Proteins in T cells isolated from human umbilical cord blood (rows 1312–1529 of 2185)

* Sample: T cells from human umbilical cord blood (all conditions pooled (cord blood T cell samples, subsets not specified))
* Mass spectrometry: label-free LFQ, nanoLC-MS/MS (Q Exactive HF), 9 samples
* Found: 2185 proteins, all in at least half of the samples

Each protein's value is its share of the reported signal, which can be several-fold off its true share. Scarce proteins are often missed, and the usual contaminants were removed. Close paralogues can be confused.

* DPP7 (Dipeptidyl peptidase 2) [Q9UHL4] — 59 ppm
* PDLIM2 (PDZ and LIM domain protein 2) [Q96JY6] — 59 ppm
* OPA1 (Dynamin-like GTPase OPA1, mitochondrial) [O60313] — 59 ppm
* RUNX3 (Runt-related transcription factor 3) [Q13761] — 59 ppm
* NUP54 (Nucleoporin p54) [Q7Z3B4] — 58 ppm
* ZC3H4 (Zinc finger CCCH domain-containing protein 4) [Q9UPT8] — 58 ppm
* CHTOP (Chromatin target of PRMT1 protein) [Q9Y3Y2] — 58 ppm
* MCM6 (DNA replication licensing factor MCM6) [Q14566] — 58 ppm
* PRCP (Lysosomal Pro-X carboxypeptidase) [P42785] — 58 ppm
* UBE2M (NEDD8-conjugating enzyme Ubc12) [P61081] — 58 ppm
* RNASET2 (Ribonuclease T2) [O00584] — 58 ppm
* SEC61B (Protein transport protein Sec61 subunit beta) [P60468] — 58 ppm
* DNAJC9 (DnaJ homolog subfamily C member 9) [Q8WXX5] — 58 ppm
* WDR5 (WD repeat-containing protein 5) [P61964] — 57 ppm
* CDKN2AIP (CDKN2A-interacting protein) [Q9NXV6] — 57 ppm
* ATXN2L (Ataxin-2-like protein) [Q8WWM7] — 57 ppm
* NAA10 (N-alpha-acetyltransferase 10) [P41227] — 57 ppm
* GSS (Glutathione synthetase) [P48637] — 57 ppm
* STAG2 (Cohesin subunit SA-2) [Q8N3U4] — 57 ppm
* DOCK11 (Dedicator of cytokinesis protein 11) [Q5JSL3] — 57 ppm
* POLR2A (DNA-directed RNA polymerase II subunit RPB1) [P24928] — 57 ppm
* DDX23 (Probable ATP-dependent RNA helicase DDX23) [Q9BUQ8] — 57 ppm
* AFG3L2 (Mitochondrial inner membrane m-AAA protease component AFG3L2) [Q9Y4W6] — 57 ppm
* SELENOH (Selenoprotein H) [Q8IZQ5] — 57 ppm
* SART1 (U4/U6.U5 tri-snRNP-associated protein 1) [O43290] — 56 ppm
* GGCT (Gamma-glutamylcyclotransferase) [O75223] — 56 ppm
* UFL1 (E3 UFM1-protein ligase 1) [O94874] — 56 ppm
* PPP2R2A (Serine/threonine-protein phosphatase 2A 55 kDa regulatory subunit B alpha isoform) [P63151] — 56 ppm
* QARS1 (Glutamine--tRNA ligase) [P47897] — 56 ppm
* SPCS2 (Signal peptidase complex subunit 2) [Q15005] — 56 ppm
* COX6A1 (Cytochrome c oxidase subunit 6A1, mitochondrial) [P12074] — 56 ppm
* LHPP (Phospholysine phosphohistidine inorganic pyrophosphate phosphatase) [Q9H008] — 56 ppm
* SEC23A (Protein transport protein Sec23A) [Q15436] — 56 ppm
* ARHGEF18 (Rho guanine nucleotide exchange factor 18) [Q6ZSZ5] — 55 ppm
* PTPN1 (Tyrosine-protein phosphatase non-receptor type 1) [P18031] — 55 ppm
* PRRC1 (Protein PRRC1) [Q96M27] — 55 ppm
* PSMD7 (26S proteasome non-ATPase regulatory subunit 7) [P51665] — 55 ppm
* EML3 (Echinoderm microtubule-associated protein-like 3) [Q32P44] — 55 ppm
* MYBBP1A (Myb-binding protein 1A) [Q9BQG0] — 55 ppm
* BPI (Bactericidal permeability-increasing protein) [P17213] — 55 ppm
* NDUFB9 (NADH dehydrogenase [ubiquinone] 1 beta subcomplex subunit 9) [Q9Y6M9] — 55 ppm
* EMD (Emerin) [P50402] — 55 ppm
* TMEM109 (Voltage-gated monoatomic cation channel TMEM109) [Q9BVC6] — 55 ppm
* CKAP5 (Cytoskeleton-associated protein 5) [Q14008] — 55 ppm
* AAK1 (AP2-associated protein kinase 1) [Q2M2I8] — 54 ppm
* SH3GLB2 (Endophilin-B2) [Q9NR46] — 54 ppm
* PAFAH1B3 (Platelet-activating factor acetylhydrolase IB subunit alpha1) [Q15102] — 54 ppm
* RASSF2 (Ras association domain-containing protein 2) [P50749] — 54 ppm
* NEDD8 (Ubiquitin-like protein NEDD8) [Q15843] — 54 ppm
* SMU1 (WD40 repeat-containing protein SMU1) [Q2TAY7] — 54 ppm
* ACSS1 (Acetyl-coenzyme A synthetase 2-like, mitochondrial) [Q9NUB1] — 54 ppm
* PIN1 (Peptidyl-prolyl cis-trans isomerase NIMA-interacting 1) [Q13526] — 54 ppm
* AP2M1 (AP-2 complex subunit mu) [Q96CW1] — 54 ppm
* XPNPEP1 (Xaa-Pro aminopeptidase 1) [Q9NQW7] — 53 ppm
* SSR4 (Translocon-associated protein subunit delta) [P51571] — 53 ppm
* ARHGAP30 (Rho GTPase-activating protein 30) [Q7Z6I6] — 53 ppm
* UBAP2L (Ubiquitin-associated protein 2-like) [Q14157] — 53 ppm
* ALDH16A1 (Aldehyde dehydrogenase family 16 member A1) [Q8IZ83] — 53 ppm
* SATB1 (DNA-binding protein SATB1) [Q01826] — 53 ppm
* DNM1L (Dynamin-1-like protein) [O00429] — 53 ppm
* PSMF1 (Proteasome inhibitor PI31 subunit) [Q92530] — 53 ppm
* PIK3CD (Phosphatidylinositol 4,5-bisphosphate 3-kinase catalytic subunit delta isoform) [O00329] — 53 ppm
* ALDOB (Fructose-bisphosphate aldolase B) [P05062] — 53 ppm
* STIM1 (Stromal interaction molecule 1) [Q13586] — 53 ppm
* ISG15 (Ubiquitin-like protein ISG15) [P05161] — 53 ppm
* NUP214 (Nuclear pore complex protein Nup214) [P35658] — 52 ppm
* ALOX5AP (Arachidonate 5-lipoxygenase-activating protein) [P20292] — 52 ppm
* UBE2V2 (Ubiquitin-conjugating enzyme E2 variant 2) [Q15819] — 52 ppm
* NDUFAB1 (Acyl carrier protein, mitochondrial) [O14561] — 52 ppm
* TTN (Titin) [Q8WZ42] — 52 ppm
* ILKAP (Integrin-linked kinase-associated serine/threonine phosphatase 2C) [Q9H0C8] — 52 ppm
* CDK5 (Cyclin-dependent kinase 5) [Q00535] — 52 ppm
* SPCS3 (Signal peptidase complex subunit 3) [P61009] — 52 ppm
* TIMM8A (Mitochondrial import inner membrane translocase subunit Tim8 A) [O60220] — 52 ppm
* PDXK (Pyridoxal kinase) [O00764] — 52 ppm
* PPP1R8 (Nuclear inhibitor of protein phosphatase 1) [Q12972] — 52 ppm
* MAPK15 (Mitogen-activated protein kinase 15) [Q8TD08] — 52 ppm
* FAM136A (Protein FAM136A) [Q96C01] — 52 ppm
* RAB27A (Ras-related protein Rab-27A) [P51159] — 52 ppm
* GCHFR (GTP cyclohydrolase 1 feedback regulatory protein) [P30047] — 52 ppm
* SEC61A1 (Protein transport protein Sec61 subunit alpha isoform 1) [P61619] — 51 ppm
* LSM5 (U6 snRNA-associated Sm-like protein LSm5) [Q9Y4Y9] — 51 ppm
* PLAA (Phospholipase A-2-activating protein) [Q9Y263] — 51 ppm
* PTPN7 (Tyrosine-protein phosphatase non-receptor type 7) [P35236] — 51 ppm
* CUL3 (Cullin-3) [Q13618] — 50 ppm
* SCLY (Selenocysteine lyase) [Q96I15] — 50 ppm
* ALDH6A1 (Methylmalonate-semialdehyde/malonate-semialdehyde dehydrogenase [acylating], mitochondrial) [Q02252] — 50 ppm
* NANS (N-acetylneuraminate-9-phosphate synthase) [Q9NR45] — 50 ppm
* GORASP2 (Golgi reassembly-stacking protein 2) [Q9H8Y8] — 50 ppm
* RABEP1 (Rab GTPase-binding effector protein 1) [Q15276] — 50 ppm
* EIF1 (Eukaryotic translation initiation factor 1) [P41567] — 50 ppm
* SAFB2 (Scaffold attachment factor B2) [Q14151] — 50 ppm
* SAP18 (Histone deacetylase complex subunit SAP18) [O00422] — 50 ppm
* DDI2 (Protein DDI1 homolog 2) [Q5TDH0] — 50 ppm
* PURB (Transcriptional regulator protein Pur-beta) [Q96QR8] — 50 ppm
* DNAJB1 (DnaJ homolog subfamily B member 1) [P25685] — 50 ppm
* MCTS1 (Malignant T-cell-amplified sequence 1) [Q9ULC4] — 49 ppm
* SRP68 (Signal recognition particle subunit SRP68) [Q9UHB9] — 49 ppm
* SMNDC1 (Survival of motor neuron-related-splicing factor 30) [O75940] — 49 ppm
* LAMTOR5 (Ragulator complex protein LAMTOR5) [O43504] — 49 ppm
* ATP5MK (ATP synthase F(0) complex subunit k, mitochondrial) [Q96IX5] — 49 ppm
* CLEC3B (Tetranectin) [P05452] — 49 ppm
* PAFAH1B2 (Platelet-activating factor acetylhydrolase IB subunit alpha2) [P68402] — 49 ppm
* DPYD (Dihydropyrimidine dehydrogenase [NADP(+)]) [Q12882] — 49 ppm
* UBE2Z (Ubiquitin-conjugating enzyme E2 Z) [Q9H832] — 49 ppm
* VAT1 (Synaptic vesicle membrane protein VAT-1 homolog) [Q99536] — 49 ppm
* IK (Protein Red) [Q13123] — 49 ppm
* IFI35 (Interferon-induced 35 kDa protein) [P80217] — 49 ppm
* NDUFB10 (NADH dehydrogenase [ubiquinone] 1 beta subcomplex subunit 10) [O96000] — 48 ppm
* USP47 (Ubiquitin carboxyl-terminal hydrolase 47) [Q96K76] — 48 ppm
* TMED9 (Transmembrane emp24 domain-containing protein 9) [Q9BVK6] — 48 ppm
* IPO7 (Importin-7) [O95373] — 48 ppm
* MYDGF (Myeloid-derived growth factor) [Q969H8] — 48 ppm
* KIF5B (Kinesin-1 heavy chain) [P33176] — 48 ppm
* RBM17 (Splicing factor 45) [Q96I25] — 48 ppm
* ARL8A (ADP-ribosylation factor-like protein 8A) [Q96BM9] — 47 ppm
* NRBP1 (Nuclear receptor-binding protein) [Q9UHY1] — 47 ppm
* ABI1 (Abl interactor 1) [Q8IZP0] — 47 ppm
* PRPF4 (U4/U6 small nuclear ribonucleoprotein Prp4) [O43172] — 47 ppm
* ERAP2 (Endoplasmic reticulum aminopeptidase 2) [Q6P179] — 47 ppm
* RAD21 (Double-strand-break repair protein rad21 homolog) [O60216] — 47 ppm
* DUT (Deoxyuridine 5'-triphosphate nucleotidohydrolase, mitochondrial) [P33316] — 47 ppm
* THOP1 (Thimet oligopeptidase) [P52888] — 47 ppm
* EIF5B (Eukaryotic translation initiation factor 5B) [O60841] — 47 ppm
* FN3KRP (Ketosamine-3-kinase) [Q9HA64] — 47 ppm
* SNW1 (SNW domain-containing protein 1) [Q13573] — 47 ppm
* CSDE1 (Cold shock domain-containing protein E1) [O75534] — 47 ppm
* IDH3B (Isocitrate dehydrogenase [NAD] subunit beta, mitochondrial) [O43837] — 47 ppm
* KPNA3 (Importin subunit alpha-4) [O00505] — 46 ppm
* IGKC (Immunoglobulin kappa constant) [P01834] — 46 ppm
* MBP (Myelin basic protein) [P02686] — 46 ppm
* EDC4 (Enhancer of mRNA-decapping protein 4) [Q6P2E9] — 46 ppm
* PPP3R1 (Calcineurin subunit B type 1) [P63098] — 46 ppm
* TRNT1 (CCA tRNA nucleotidyltransferase 1, mitochondrial) [Q96Q11] — 46 ppm
* TTC1 (Tetratricopeptide repeat protein 1) [Q99614] — 45 ppm
* NECAP2 (Adaptin ear-binding coat-associated protein 2) [Q9NVZ3] — 45 ppm
* TIMM10 (Mitochondrial import inner membrane translocase subunit Tim10) [P62072] — 45 ppm
* HIBADH (3-hydroxyisobutyrate dehydrogenase, mitochondrial) [P31937] — 45 ppm
* MAP2K3 (Dual specificity mitogen-activated protein kinase kinase 3) [P46734] — 45 ppm
* TNFAIP8 (Tumor necrosis factor alpha-induced protein 8) [O95379] — 45 ppm
* CLIC3 (Chloride intracellular channel protein 3) [O95833] — 45 ppm
* HP (Haptoglobin) [P00738] — 45 ppm
* NDUFA7 (NADH dehydrogenase [ubiquinone] 1 alpha subcomplex subunit 7) [O95182] — 45 ppm
* RAB35 (Ras-related protein Rab-35) [Q15286] — 45 ppm
* SGTA (Small glutamine-rich tetratricopeptide repeat-containing protein alpha) [O43765] — 45 ppm
* VPS29 (Vacuolar protein sorting-associated protein 29) [Q9UBQ0] — 45 ppm
* NUP205 (Nuclear pore complex protein Nup205) [Q92621] — 45 ppm
* CAMK2G/CAMK2B (Calcium/calmodulin-dependent protein kinase type II subunit gamma) [Q13555] — 45 ppm
* PTRHD1 (Putative peptidyl-tRNA hydrolase PTRHD1) [Q6GMV3] — 45 ppm
* BRIX1 (Ribosome biogenesis protein BRX1 homolog) [Q8TDN6] — 45 ppm
* THOC2 (THO complex subunit 2) [Q8NI27] — 44 ppm
* SP100 (Nuclear autoantigen Sp-100) [P23497] — 44 ppm
* TBC1D10C (Carabin) [Q8IV04] — 44 ppm
* AP1B1 (AP-1 complex subunit beta-1) [Q10567] — 44 ppm
* GTPBP4 (GTP-binding protein 4) [Q9BZE4] — 44 ppm
* CYB5B (Cytochrome b5 type B) [O43169] — 44 ppm
* PSMD8 (26S proteasome non-ATPase regulatory subunit 8) [P48556] — 44 ppm
* SNX12 (Sorting nexin-12) [Q9UMY4] — 44 ppm
* ADPRS (ADP-ribosylhydrolase ARH3) [Q9NX46] — 44 ppm
* OSBP (Oxysterol-binding protein 1) [P22059] — 44 ppm
* PRPF38A (Pre-mRNA-splicing factor 38A) [Q8NAV1] — 44 ppm
* NOP2 (28S rRNA (cytosine(4447)-C(5))-methyltransferase) [P46087] — 44 ppm
* AP1M1 (AP-1 complex subunit mu-1) [Q9BXS5] — 44 ppm
* EIF5 (Eukaryotic translation initiation factor 5) [P55010] — 44 ppm
* ADSS2 (Adenylosuccinate synthetase isozyme 2) [P30520] — 44 ppm
* CUL4B (Cullin-4B) [Q13620] — 43 ppm
* GLIPR2 (Golgi-associated plant pathogenesis-related protein 1) [Q9H4G4] — 43 ppm
* MSH2 (DNA mismatch repair protein Msh2) [P43246] — 43 ppm
* CASP1 (Caspase-1) [P29466] — 43 ppm
* NUP160 (Nuclear pore complex protein Nup160) [Q12769] — 43 ppm
* GOLGA3 (Golgin subfamily A member 3) [Q08378] — 43 ppm
* APOBR (Apolipoprotein B receptor) [Q0VD83] — 43 ppm
* EBNA1BP2 (Probable rRNA-processing protein EBP2) [Q99848] — 43 ppm
* PTBP3 (Polypyrimidine tract-binding protein 3) [O95758] — 43 ppm
* GGH (Gamma-glutamyl hydrolase) [Q92820] — 43 ppm
* SULT1B1 (Sulfotransferase 1B1) [O43704] — 43 ppm
* IAH1 (Isoamyl acetate-hydrolyzing esterase 1 homolog) [Q2TAA2] — 43 ppm
* AMPD2 (AMP deaminase 2) [Q01433] — 43 ppm
* HDDC2 (5'-deoxynucleotidase HDDC2) [Q7Z4H3] — 43 ppm
* COMP (Cartilage oligomeric matrix protein) [P49747] — 42 ppm
* MTREX (Exosome RNA helicase MTR4) [P42285] — 42 ppm
* PRMT5 (Protein arginine N-methyltransferase 5) [O14744] — 42 ppm
* RBM10 (RNA-binding protein 10) [P98175] — 42 ppm
* CENPV (Centromere protein V) [Q7Z7K6] — 42 ppm
* MAPK14 (Mitogen-activated protein kinase 14) [Q16539] — 42 ppm
* POLR2B (DNA-directed RNA polymerase II subunit RPB2) [P30876] — 42 ppm
* SSR1 (Translocon-associated protein subunit alpha) [P43307] — 42 ppm
* HAGH (Hydroxyacylglutathione hydrolase, mitochondrial) [Q16775] — 42 ppm
* NPC2 (NPC intracellular cholesterol transporter 2) [P61916] — 42 ppm
* LRBA (Lipopolysaccharide-responsive and beige-like anchor protein) [P50851] — 42 ppm
* TMX3 (Protein disulfide-isomerase TMX3) [Q96JJ7] — 41 ppm
* SLC25A20 (Mitochondrial carnitine/acylcarnitine carrier protein) [O43772] — 41 ppm
* CDK11A/CDK11B (Cyclin-dependent kinase 11A) [Q9UQ88] — 41 ppm
* FAM120A (Constitutive coactivator of PPAR-gamma-like protein 1) [Q9NZB2] — 41 ppm
* STT3B (Dolichyl-diphosphooligosaccharide--protein glycosyltransferase subunit STT3B) [Q8TCJ2] — 41 ppm
* PFDN5 (Prefoldin subunit 5) [Q99471] — 41 ppm
* ABI3 (ABI gene family member 3) [Q9P2A4] — 41 ppm
* NFYC (Nuclear transcription factor Y subunit gamma) [Q13952] — 41 ppm
* ARHGAP15 (Rho GTPase-activating protein 15) [Q53QZ3] — 41 ppm
* HGS (Hepatocyte growth factor-regulated tyrosine kinase substrate) [O14964] — 41 ppm
* LARP1 (La-related protein 1) [Q6PKG0] — 41 ppm
* S100A10 (Protein S100-A10) [P60903] — 41 ppm
* QDPR (Dihydropteridine reductase) [P09417] — 40 ppm
* NUP155 (Nuclear pore complex protein Nup155) [O75694] — 40 ppm
* AGO1/AGO4 (Protein argonaute-1) [Q9UL18] — 40 ppm
* MCM3 (DNA replication licensing factor MCM3) [P25205] — 40 ppm
* SEC24C (Protein transport protein Sec24C) [P53992] — 40 ppm
* CDK5RAP3 (CDK5 regulatory subunit-associated protein 3) [Q96JB5] — 40 ppm
* FIP1L1 (Pre-mRNA 3'-end-processing factor FIP1) [Q6UN15] — 40 ppm
* KIF2A (Kinesin-like protein KIF2A) [O00139] — 40 ppm
* DNAJB11 (DnaJ homolog subfamily B member 11) [Q9UBS4] — 40 ppm
* BDH2 (Dehydrogenase/reductase SDR family member 6) [Q9BUT1] — 40 ppm
* IKZF2 (Zinc finger protein Helios) [Q9UKS7] — 40 ppm
* TMED7 (Transmembrane emp24 domain-containing protein 7) [Q9Y3B3] — 40 ppm
* CYBB (NADPH oxidase 2) [P04839] — 40 ppm
* LZIC (Protein LZIC) [Q8WZA0] — 40 ppm
* TP53RK (EKC/KEOPS complex subunit TP53RK) [Q96S44] — 39 ppm
* COPS6 (COP9 signalosome complex subunit 6) [Q7L5N1] — 39 ppm